## Flavobacterium johnsoniae Hypothetical lipoprotein (Fjoh_4268) [A5FBZ6]

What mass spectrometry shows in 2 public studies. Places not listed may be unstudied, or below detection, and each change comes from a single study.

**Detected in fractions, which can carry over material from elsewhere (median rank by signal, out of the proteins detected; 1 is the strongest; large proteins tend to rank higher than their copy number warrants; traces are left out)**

- cultured cells, culture medium: no. 130 of 1200 (1 study)
- cultured cells, membranes: no. 480 of 1600 (1 study)

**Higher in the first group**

- BamA depletion (aTC removed 6 h) vs BamA induced (with aTC), in membranes of Flavobacterium johnsoniae UW101 bamA depletion strain grown in CYE medium: 2.1-fold (n=3)